Fryl – FRY like transcription coactivator, Rattus norvegicus

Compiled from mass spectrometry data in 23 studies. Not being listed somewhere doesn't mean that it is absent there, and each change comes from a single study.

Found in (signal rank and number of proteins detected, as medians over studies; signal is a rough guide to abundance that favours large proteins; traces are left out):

* Sertoli cells  rank 940 of 4400 (1 study)
* neurointermediate lobe of pituitary  rank 2300 of 7400 (2 studies, 1700 to 2800)
* primitive heart tube  rank 2300 of 7100 (1 study)
* spinal cord  rank 2300 of 6700 (2 studies, 1800 to 2900)
* heart  rank 2400 of 6700 (1 study)
* oligodendrocyte precursor cells  rank 1700 of 3400 (1 study)
* hippocampus  rank 2800 of 7300 (2 studies, 2700 to 2800)
* right atrium  rank 2500 of 5700 (1 study)
* spermatocytes  rank 2200 of 4300 (1 study)
* left atrium  rank 2500 of 5600 (1 study)
* astrocytes  rank 2200 of 3700 (1 study)
* INS-1E cells  rank 3700 of 10000 (1 study)
* frontal cortex  rank 3200 of 6700 (1 study)
* trigeminal ganglion  rank 2800 of 4800 (1 study)
* left ventricle  rank 3000 of 5400 (1 study)
* right ventricle  rank 3000 of 5300 (1 study)
* spermatids  rank 2800 of 4200 (1 study)
* cardiomyocytes  rank 3200 of 5500 (1 study)
* medial prefrontal cortex  rank 3000 of 4500 (1 study)
* NR8383 cells  rank 3500 of 6000 (1 study)
* medial amygdala  rank 3100 of 4500 (1 study)
* cerebellar white matter  rank 3400 of 4900 (1 study)
* kidney  rank 4300 of 7600 (2 studies, 4000 to 4500)
* heart primordium  rank 4800 of 7200 (1 study)

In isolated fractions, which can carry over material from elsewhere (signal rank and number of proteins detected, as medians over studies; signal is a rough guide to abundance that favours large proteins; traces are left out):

* INS-1E cells, cytoplasm  rank 1600 of 6800 (1 study)

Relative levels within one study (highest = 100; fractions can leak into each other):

* fractions of INS-1E cells: cytoplasm 100, nucleus 26, whole 26, membranes 7

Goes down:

* 3 days of differentiation vs undifferentiated myoblasts — membrane-enriched fraction of rat L6 myoblast cell line differentiated into myotubes — 1.4x (n=3)
* 7-day myotubes vs undifferentiated myoblasts — membrane-enriched fraction of rat L6 myoblast cell line differentiated into myotubes — 1.4x (n=3)

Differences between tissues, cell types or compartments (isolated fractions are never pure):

* cytoplasm vs total lysate — Rattus norvegicus INS-1E cells — 2.9x higher (n=3)
* membrane fraction vs total lysate — Rattus norvegicus INS-1E cells — 4.4x lower (n=3)